== Cd63 (CD63 antigen), Mus musculus ==

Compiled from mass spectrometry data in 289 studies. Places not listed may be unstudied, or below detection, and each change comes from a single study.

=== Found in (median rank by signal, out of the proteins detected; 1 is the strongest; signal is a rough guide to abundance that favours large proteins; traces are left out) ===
mast cells — rank 8 of 6600 (1 study)
peritoneal mast cells — rank 24 of 4700 (1 study)
pancreatic cancer cells — rank 60 of 7100 (1 study)
hepatoma cells — rank 81 of 8600 (1 study)
GT1-7 cells — rank 59 of 3700 (1 study)
lymph node fibroblastic reticular cells — rank 90 of 2800 (1 study)
Hepa 1-6 cells — rank 210 of 6100 (2 studies, 49 to 380)
cultured microglia — rank 250 of 7000 (1 study)
Hoxb8-derived neutrophils — rank 190 of 3900 (1 study)
blood myeloid cells — rank 270 of 6000 (1 study)
superior mesenteric artery — rank 190 of 2400 (1 study)
hematopoietic progenitor cells — rank 350 of 6600 (1 study)
renal proximal tubule cells — rank 210 of 2000 (1 study)
visceral adipose tissue — rank 440 of 8700 (1 study)
cancer-associated fibroblasts — rank 400 of 5500 (1 study)
bone marrow-derived dendritic cells — rank 330 of 2600 (1 study)
BV-2 cells — rank 510 of 6000 (3 studies, 410 to 860)
podocytes — rank 580 of 7400 (1 study)
subcutaneous adipose tissue — rank 640 of 8700 (1 study)
CLU177 cells — rank 470 of 4100 (1 study)
NIH-3T3 cells — rank 550 of 5300 (6 studies, 340 to 3800)
tenocytes — rank 600 of 6200 (1 study)
back skin dermis — rank 350 of 1900 (1 study)
bone marrow-derived dendritic cells (Mus musculus with Murine coronavirus) — rank 420 of 2600 (1 study)
C2C12 cells — rank 680 of 6100 (2 studies, 500 to 850)
blood basophils — rank 540 of 3700 (1 study)
C2C12 myotubes — rank 610 of 4700 (2 studies, 51 to 1200)
leukemia stem cells — rank 700 of 6100 (2 studies, 510 to 890)
Hoxb8 progenitor cells — rank 640 of 4800 (1 study)
3T3-L1 adipocytes — rank 510 of 3000 (1 study)
ear dermis — rank 420 of 2000 (1 study)
feces — rank 320 of 990 (1 study)
gonadal white adipocytes — rank 910 of 7600 (1 study)
pancreatic islets — rank 800 of 5700 (6 studies, 340 to 1200)
bone marrow neutrophils — rank 680 of 4000 (3 studies, 300 to 770)
embryonic fibroblasts — rank 820 of 5500 (22 studies, middle half 440 to 1500)
Neuro-2a cells — rank 840 of 5200 (4 studies, 85 to 2400)
AML12 cells — rank 760 of 4100 (3 studies, 580 to 1600)
pluripotent stem cells — rank 1000 of 7000 (1 study)
MPC3 cells — rank 600 of 2500 (1 study)
blastocyst — rank 810 of 4200 (3 studies, 630 to 2600)
pancreas — rank 1100 of 7400 (2 studies, 820 to 1400)
synovial fluid — rank 590 of 2000 (1 study)
reprogrammed hepatocytes — rank 820 of 3800 (1 study)
intestinal organoids — rank 920 of 4600 (3 studies, 880 to 1200)
Hoxb8-derived macrophages — rank 980 of 5100 (2 studies, 310 to 1600)
ML-1 cells — rank 1200 of 7000 (1 study)
intestine — rank 1300 of 7600 (3 studies, 790 to 1800)
intestinal epithelial cells — rank 1300 of 7300 (1 study)
E0771 cells — rank 1200 of 6000 (1 study)
Pfa1 embryonic fibroblasts — rank 660 of 1900 (1 study)
peritoneal exudate cells — rank 1000 of 4700 (1 study)
MIN6 cells — rank 830 of 3000 (1 study)
femur — rank 1200 of 6200 (1 study)
muscle stem cells — rank 1200 of 5900 (2 studies, 1100 to 1300)
RAW264.7 cells (Mus musculus with Streptococcus suis) — rank 840 of 2800 (1 study)
primary myoblasts — rank 1100 of 5000 (2 studies, 530 to 1700)
spinal cord stem cell cultures — rank 1100 of 4900 (1 study)
cortical projection neurons — rank 620 of 1400 (1 study)
nucleus pulposus — rank 1100 of 4300 (1 study)
bone marrow — rank 1100 of 4400 (4 studies, 490 to 3400)
saliva — rank 820 of 2200 (1 study)
pericytes — rank 1200 of 5000 (1 study)
skin fibroblasts — rank 1400 of 5400 (1 study)
bone marrow-derived macrophages — rank 1500 of 6100 (9 studies, middle half 640 to 2800)
cortico-hippocampal neurons — rank 1200 of 3800 (1 study)
NCU10K cells — rank 1200 of 3600 (1 study)
lung neutrophils — rank 1300 of 4000 (2 studies, 410 to 2100)
kidney tubules — rank 1600 of 6100 (2 studies, 1500 to 1600)
IMG microglial cells — rank 1800 of 7700 (2 studies)
colon — rank 1900 of 8200 (4 studies, 700 to 2400)
cardiac outflow tract — rank 1700 of 6200 (1 study)
EpH4 cells — rank 900 of 1800 (1 study)
urine — rank 950 of 2000 (1 study)
small intestine epithelium — rank 1500 of 4900 (1 study)
forearm bone — rank 1700 of 6400 (1 study)
microglia — rank 1800 of 6800 (4 studies, 970 to 3300)
KP-1 cells — rank 1400 of 3600 (1 study)
jejunum — rank 2000 of 7600 (2 studies, 930 to 3000)
skin — rank 1700 of 5500 (2 studies, 1300 to 2000)
pelvis — rank 1800 of 6100 (1 study)
kidney — rank 1800 of 5800 (11 studies, middle half 1500 to 2800)
lung tumor — rank 1800 of 5500 (1 study)
MEF cells — rank 1700 of 5100 (1 study)
B16 cells — rank 1800 of 5600 (1 study)
skeletal muscle — rank 1900 of 5600 (4 studies, 1300 to 3200)
paw skin — rank 2200 of 6900 (2 studies, 1600 to 2800)
fibroblasts — rank 2300 of 7900 (1 study)
osteoclasts — rank 1500 of 3400 (1 study)
LSK hematopoietic stem and progenitor cells — rank 1000 of 1500 (1 study)
ileum — rank 2100 of 6100 (1 study)
colon epithelial cells — rank 1800 of 4700 (4 studies, 980 to 4400)
mesangial cells — rank 1600 of 3500 (1 study)
thoracic aorta — rank 2500 of 7900 (1 study)
spinal cord macrophages — rank 2600 of 8400 (1 study)
prostate — rank 1600 of 3100 (2 studies, 1500 to 1600)
spleen — rank 2700 of 8300 (5 studies, 1700 to 5000)
LM3 cells — rank 2300 of 5800 (1 study)
small intestine — rank 2500 of 6900 (1 study)
MH22a cells — rank 2400 of 6300 (1 study)
distal colon — rank 2400 of 6000 (1 study)
hippocampal neurons — rank 2700 of 7300 (2 studies, 2300 to 3100)
bEnd.3 cells — rank 2300 of 5300 (2 studies, 2200 to 2400)
N9 microglia — rank 2500 of 6300 (1 study)
KPK cells — rank 1900 of 3700 (1 study)
cortex — rank 2600 of 6700 (1 study)
sublingual gland — rank 2000 of 3900 (1 study)
posterior presomitic mesoderm — rank 2800 of 7800 (1 study)
Ba/F3 cells — rank 2400 of 5300 (2 studies, 2300 to 2400)
LLC cells — rank 2400 of 5500 (1 study)
lung — rank 3100 of 8400 (5 studies, 1600 to 3400)
forebrain — rank 2900 of 7600 (1 study)
AML cells — rank 2500 of 5600 (1 study)
sciatic nerve — rank 2800 of 6700 (4 studies, 1300 to 2900)
embryonic stem cells — rank 2700 of 6300 (10 studies, middle half 2100 to 3000)
ovary — rank 3100 of 7900 (1 study)
proximal colon — rank 2700 of 5900 (1 study)
cortical cultures (Mus musculus with Human alphaherpesvirus 1) — rank 2200 of 4100 (1 study)
cardiomyocytes — rank 2600 of 5800 (2 studies, 2500 to 2700)
stomach — rank 3000 of 7700 (3 studies, 1900 to 4500)
aorta — rank 2300 of 4200 (2 studies, 2000 to 2500)
NSC-34 cells — rank 2800 of 6300 (1 study)
astrocytes — rank 2900 of 6800 (2 studies, 1900 to 4000)
epididymal white adipose tissue — rank 2800 of 6200 (3 studies, 1500 to 3400)
pancreatic cancer organoids — rank 2600 of 5100 (1 study)
liver sinusoidal endothelial cells — rank 2900 of 6500 (1 study)
adipose tissue — rank 3000 of 6500 (1 study)
neuroblastoma tumor — rank 3300 of 8200 (2 studies, 1500 to 5100)
anterior presomitic mesoderm — rank 3300 of 7800 (1 study)
cortical cultures — rank 2500 of 4200 (1 study)
RAW264.7 cells — rank 3000 of 5700 (2 studies, 2600 to 3400)
submandibular gland — rank 2500 of 3900 (1 study)
hippocampus — rank 3300 of 6700 (5 studies, 2300 to 4500)
forepaw — rank 2400 of 3500 (1 study)
primary hepatocytes — rank 2900 of 4900 (2 studies, 2800 to 3000)
hypothalamus — rank 3500 of 7100 (2 studies, 2900 to 4000)
alveolar type 2 cells — rank 2500 of 3700 (1 study)
dorsal root ganglion — rank 3700 of 7900 (3 studies, 3400 to 4500)
heart — rank 2900 of 4900 (6 studies, 1400 to 3300)
somites — rank 3700 of 7800 (1 study)
hepatocytes — rank 3500 of 7100 (2 studies, 3400 to 3700)
brown adipose tissue — rank 3300 of 6000 (3 studies, 1600 to 3500)
calvaria — rank 2900 of 4600 (1 study)
immortalized macrophages — rank 3100 of 4900 (1 study)
brain — rank 3900 of 7200 (6 studies, 3700 to 4300)
liver — rank 3700 of 6600 (7 studies, 200 to 6000)
cortical astrocytes — rank 3700 of 6500 (1 study)
blood progenitor cells — rank 4300 of 8300 (1 study)
primary neurons — rank 4600 of 9200 (1 study)
cerebral cortex — rank 4200 of 7000 (2 studies, 4000 to 4400)
lung adenocarcinoma cells — rank 3900 of 5500 (1 study)
lung fibroblasts — rank 4400 of 7100 (1 study)
colon epithelium (Mus musculus with Citrobacter rodentium) — rank 4200 of 6300 (1 study)
spermatocytes — rank 4500 of 7000 (1 study)
large intestine — rank 5000 of 7300 (1 study)
thalamus — rank 6000 of 8800 (1 study)

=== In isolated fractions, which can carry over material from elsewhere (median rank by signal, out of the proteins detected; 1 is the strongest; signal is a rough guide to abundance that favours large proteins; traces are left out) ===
brain endothelial cells, extracellular vesicles — rank 5 of 4900 (1 study)
Melan-A cells, extracellular vesicles — rank 6 of 830 (1 study)
embryonic fibroblasts, cell surface — rank 6 of 570 (1 study)
67NR cells, extracellular vesicles — rank 9 of 510 (1 study)
B16-F1R2 cells, extracellular vesicles — rank 18 of 1500 (1 study)
B16-F10 cells, extracellular vesicles — rank 18 of 1400 (2 studies, 3 to 32)
B16-F1 cells, extracellular vesicles — rank 19 of 1500 (1 study)
E0771 LM2 cells, plasma membrane — rank 58 of 3300 (1 study)
RAW264.7 cells, exosomes — rank 36 of 790 (1 study)
4T1 cells, small extracellular vesicles — rank 80 of 3300 (2 studies, 62 to 99)
lung, extracellular vesicles — rank 87 of 2600 (1 study)
cultured cancer cell lines, extracellular vesicles — rank 89 of 1400 (1 study)
mast cells, secretome — rank 61 of 340 (1 study)
hepatic stellate cells, membranes — rank 250 of 3900 (1 study)
HCA1 hepatocellular carcinoma cells, extracellular vesicles — rank 98 of 560 (1 study)
mast cell intracellular traps, secretome — rank 88 of 440 (1 study)
3T3-J2 fibroblasts, culture medium — rank 150 of 1100 (1 study)
tail tendon, soluble fraction — rank 250 of 2600 (1 study)
dental epithelium, nucleus — rank 220 of 2000 (1 study)
9091 pancreatic cancer cells, culture medium — rank 290 of 2700 (1 study)
C2C12 myotubes, culture medium — rank 200 of 1200 (1 study)
testis, extracellular vesicles — rank 130 of 500 (1 study)
C2C12 cells, extracellular vesicles — rank 150 of 540 (1 study)
embryonic stem cells, cell surface — rank 250 of 1000 (1 study)
GT1-7 cells, light organelle pellet — rank 500 of 3500 (1 study)
MC3T3-E1 cells, matrix vesicles — rank 380 of 1600 (1 study)
small intestinal epithelial cells, membranes — rank 860 of 6400 (1 study)
embryonic fibroblasts, chromatin gradient fraction 4 — rank 530 of 1900 (1 study)
C2C12 cells, cytoplasm — rank 1000 of 6900 (1 study)
embryonic fibroblasts, membranes — rank 1000 of 3700 (1 study)
gonadal white adipocytes, culture medium — rank 1400 of 6900 (1 study)
bone marrow, membranes — rank 2500 of 8500 (1 study)

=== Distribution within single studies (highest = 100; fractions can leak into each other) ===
mesangial cells 100
blastocyst 100, 8-cell embryo 48, morula 45, 4-cell embryo 24, down to MII oocytes 8
cultured microglia 100, BV-2 cells 32, microglia 1
kidney 100, brain 27, liver 11
paw skin 100, sciatic nerve 72, dorsal spinal cord 57, dorsal root ganglion 49
fractions of neural stem cells: nucleus 100, whole 43, cytosol 38
fractions of 4T1 cells: motile vesicles 100, small extracellular vesicles 47, 2800 g pellet 14, blebbisomes 13, down to large extracellular vesicles 3

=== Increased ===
8-cell embryo vs 4-cell embryo, in mouse oocytes and preimplantation embryos: 2-fold (n=3)
quizartinib (24 h) vs untreated, in mouse Ba/F3 cells expressing FLT3-ITD with the insertion in the juxtamembrane domain: 1.7-fold (n=4)
blastocyst vs full-grown oocyte, in blastocysts from C57BL/6J female x PWK/PhJ male mice, cultured in vitro from 8-cell embryos vs full-grown oocytes of C57BL/6J female mice: quantified only in Blastocyst (n=2)
Compound 27 Elovl1 inhibitor (5 days) vs vehicle, in cytoplasmic fraction of bone marrow cells from INR leukemic mice co-cultured with bone marrow endothelial cells: 2.7-fold (n=3)
Compound 27 Elovl1 inhibitor (7 days) vs vehicle, in membrane fraction of bone marrow cells from INR leukemic mice co-cultured with bone marrow endothelial cells: 2.6-fold (n=3)
Zbed6 knockout vs wild type, in C2C12 mouse myoblast cells: 1.6-fold
CD3/CD28 activation for 48 h vs non-stimulated, empty vector, in primary CD4+ T cells from mice transduced with an empty vector: quantified only in Control 48 h (n=4)
NOD vs B6 strain background, in mouse embryonic stem cell lines cultured in 2i medium without feeders: 1.4-fold (n=9)
medium from Atg7 knockout adipocytes vs medium from wild type adipocytes, both on high-fat diet, in medium conditioned for 24 h by gonadal white adipose tissue adipocytes from high-fat-diet-fed mice: 1.6-fold (n=4)
day 4 neutrophils vs day 0 progenitors, control cells, in neutrophils differentiated from mouse Hoxb8 cells for 4 days vs mouse Hoxb8 cell-derived progenitors, before differentiation: 3.7-fold (n=3)
LPS (6 h) vs untreated, in immortalized mouse macrophages (wild type): 2.5-fold (n=3)
LPS (24 h) vs untreated, in immortalized mouse macrophages (wild type): 1.7-fold (n=3)
unilateral ureteral obstruction vs sham operation, in kidney of adult mice: 1.8-fold (n=5)
Slc33a1 knockout with empty vector vs Slc33a1 cDNA add-back, in Slc33a1 knockout KPK mouse lung cancer cells: 1.5-fold (n=3)
CGI-58 ASO vs control ASO, both on CDAHFD, in liver of mice fed a choline-deficient, L-amino acid-defined, high-fat diet: 1.5-fold (n=6)
CCl4 vs olive oil control, in liver of male C57BL/6 mice: 4.5-fold (n=3)
hepatocyte Tsc1 knockout vs wild type, in livers of adult female mice after 24 h fasting: 1.5-fold (n=4)
hepatocyte Tsc1 knockout with RagA GTP vs wild type, in livers of adult female mice after 24 h fasting: 2.6-fold (n=4)
hepatocyte-specific Atg7 knockout vs control, in cytoplasmic fraction of livers from 3-month-old C57BL/6 mice: 22-fold
hepatocyte Atg7 knockout with p62 S351A vs control, in cytoplasmic fraction of livers from 3-month-old C57BL/6 mice: 35-fold
hepatocyte Atg7 knockout with p62 T352A vs control, in cytoplasmic fraction of livers from 3-month-old C57BL/6 mice: 11-fold
bleomycin (21 days) vs PBS, in wild type, in lung of adult C57BL/6J mice: 1.5-fold (n=3)
450 mOsm/l medium vs 350 mOsm/l control, both at 37 °C, in quiescent primary lung fibroblasts from mice, grown to confluence in culture: 1.7-fold (n=2)
low arginine vs normal arginine medium, both with GCN2iB, in mouse MBEC4 brain microvascular endothelial cells: 1.6-fold (n=3)
day 21 vs day 7 of osteogenic differentiation, in matrix vesicles isolated from extracellular matrix of MC3T3-E1 mouse osteoblast cultures: 2.1-fold (n=3)
osmotic stress (sucrose 450 mosm/L, 24 h) vs control medium, both mock transfected, in mouse embryonic fibroblast (MEF) cells: 2-fold (n=5)
osmotic stress (sucrose 450 mosm/L, 24 h) vs control medium, both Bpgm knockdown, in mouse embryonic fibroblast (MEF) cells: 3-fold (n=5)
APP NL-G-F knock-in vs wild type, 6 months old, in CD11b-positive microglia isolated from cerebrum of mice: 3.3-fold (n=3)
APP NL-G-F knock-in vs wild type, 12 months old, in CD11b-positive microglia isolated from cerebrum of mice: 7.7-fold (n=3)
cerulein-induced acute pancreatitis vs sham, in pancreas of mice: 1.8-fold (n=6)
beta-cell Vps41 knockout vs floxed control, in pancreatic islets of female mice: 2.4-fold (n=3)
24 h 2D culture of primary hepatocytes vs whole liver, in primary hepatocytes isolated from liver of adult male C57BL/6NTac mice and 2D-cultured vs liver of adult male C57BL/6NTac mice: quantified only in Cultured 24 h (n=8)
Pkp2 conditional knockout vs control, in right ventricle of mice: 2-fold (n=5)
14-week-old vs 4-week-old females, in sciatic nerve of C57BL/6J mice: 1.6-fold (n=3)
spared nerve injury vs sham surgery, 14 days after, in sciatic nerve of 4-week-old male mice: 1.7-fold (n=6)

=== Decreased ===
low-quality vs standard-quality feeder layer, medium at 6 h, in conditioned medium of lethally irradiated mouse 3T3-J2 fibroblast feeder cells: 2.6-fold (n=3)
GATA-2 -77 enhancer mutant vs wild type, in FACS-sorted blood progenitor cells from mice: 2.4-fold (n=3)
LPS (10 ng/ml, 24 h) vs untreated, in bone marrow-derived macrophages differentiated in vitro with M-CSF from C57BL/6J mice: 1.9-fold (n=4)
Igf2 GGCT motif deletion vs wild type, in C2C12 mouse myoblast cell lysates: 1.6-fold
oxaliplatin (50 uM, 48 h) vs vehicle, in cultured dorsal root ganglion explants of adult wild-type mice: 2.2-fold (n=4)
oxaliplatin (25 uM, 48 h) vs vehicle, in cultured dorsal root ganglion explants of adult wild-type mice: 1.6-fold (n=4)
day 3 vs day 0 of reprogramming, wild-type, in mouse embryonic fibroblasts and early iPSC colonies during reprogramming with Yamanaka factors: 5.1-fold (n=3)
day 3 vs day 0 of reprogramming, CYLD-deficient, in mouse embryonic fibroblasts and early iPSC colonies during reprogramming with Yamanaka factors: 2.6-fold (n=3)
epiblast-like stem cells (72 h) vs 2iL ground state, in mouse E14Tg2a embryonic stem cells: 2.1-fold (n=3)
catalytic-mutant LSD1 (A540E/K662A) rescue vs Lsd1 knockout, in mouse CCE embryonic stem cells: 1.5-fold (n=4)
CCDC134 knockout vs control sgRen, in Hoxb8-immortalized myeloid progenitors from C57BL/6 mice differentiated into macrophages in culture: 1.5-fold (n=4)
treated vs untreated, in ileum of mice: 2.5-fold (n=8)
Kdm5b knockout pool vs wild type, both untreated, in immortalized adult-derived mouse microglial (IMG) cells: 2.2-fold (n=3)
Kdm5b knockout pool vs wild type, both with LPS for 24 h, in immortalized adult-derived mouse microglial (IMG) cells: 1.7-fold (n=3)
NPLC0393 vs no NPLC0393, both with CCl4, in liver of male C57BL/6 mice: 1.9-fold (n=3)
4 weeks vs 1 week of age, in liver of C57BL/6J mice: quantified only in 1 week (n=10)
lanifibranor (30 mg/kg, 21 days) vs vehicle, in liver of female Lal-/- (lysosomal acid lipase-deficient) mice: 2-fold (n=4)
Ba-EVs (periodontitis model) vs control EVs, in extracellular vesicles from mouse macrophage cultures: 1.7-fold (n=3)
tirapazamine-resistant subline (kept in 5 µM tirapazamine) vs parental line, in mouse MH22a hepatoma cells: 2.9-fold (n=3)
early pachytene vs zygotene spermatocytes, in sorted male germ cells from mouse testis: 2.2-fold (n=3)

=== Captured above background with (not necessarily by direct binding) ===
FZD4-BioID pull-down vs GFP-BioID pull-down, in streptavidin pull-downs of V5-FZD4-BioID from mouse bEnd.3 brain endothelial cells vs streptavidin pull-downs of GFP-BioID from mouse bEnd.3 brain endothelial cells: quantified only in FZD4 bait (n=2)
ATG7(1) pull-down vs empty vector pull-down, in anti-FLAG pull-downs from Atg7 knockout mouse embryonic fibroblasts: 8.4-fold (n=3)
LysoTag lysosome IP vs mock IP, wild-type VPS35, in anti-HA pull-downs from immortalized mouse embryonic fibroblasts: 11-fold (n=6)
LysoTag lysosome IP vs mock IP, VPS35 D620N, in anti-HA pull-downs from immortalized mouse embryonic fibroblasts: 13-fold (n=6)
LysoTag lysosome IP vs mock IP, in anti-HA pull-downs from homozygous VPS35 D620N knock-in mouse embryonic fibroblasts: 11-fold (n=6)
TMEM192-3xHA Lyso-IP vs TMEM192-2xFlag control IP, in lysosomal immunoprecipitates from doxycycline-inducible Cas9 mouse embryonic fibroblasts expressing TMEM192 tags: 4.5-fold (n=4)
TMEM192-3xHA anti-HA LysoIP vs untagged background, cells without human APOE, in anti-HA lysosome immunoprecipitates from mouse Neuro-2a neuroblastoma cells: 24-fold (n=3)
TMEM192-3xHA anti-HA LysoIP vs untagged background, cells expressing human APOE3, in anti-HA lysosome immunoprecipitates from mouse Neuro-2a neuroblastoma cells: 28-fold (n=3)
TMEM192-3xHA anti-HA LysoIP vs untagged background, cells expressing human APOE4, in anti-HA lysosome immunoprecipitates from mouse Neuro-2a neuroblastoma cells: 42-fold (n=3)

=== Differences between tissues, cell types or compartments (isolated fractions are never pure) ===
big EVs vs small EVs, in Mus musculus 4T1 cells: 4.1-fold lower (n=3)
MoVes vs small EVs, in extracellular vesicles from mouse 4T1 breast cancer cells: 2.3-fold higher (n=3)
MoVes vs large EVs, in extracellular vesicles from mouse 4T1 breast cancer cells: 26-fold higher (n=3)
kidney vs brain, in Mus musculus: 1.7-fold higher (n=2)
kidney vs brain, in Mus musculus: 3.6-fold higher (n=2)
Lgr5-high cells vs Lgr5-low cells, in Mus musculus: 2.4-fold higher (n=12)
liver vs brain, in Mus musculus: 2.6-fold lower (n=2)
mesangial cells vs endothelial cells, in Mus musculus: quantified only in mesangial (n=5)
nucleus vs cytosol, in mouse neural stem cells: 2.2-fold higher (n=4)
sorted mast cells vs total peritoneal exudate cells, in Mus musculus: 40-fold higher (n=6)
exosomes vs parental cell lysate, in Mus musculus T-cell blasts: 11-fold higher (n=3)
exosomes vs parental cell lysate, in Mus musculus T-cell blasts: 5.7-fold higher (n=3)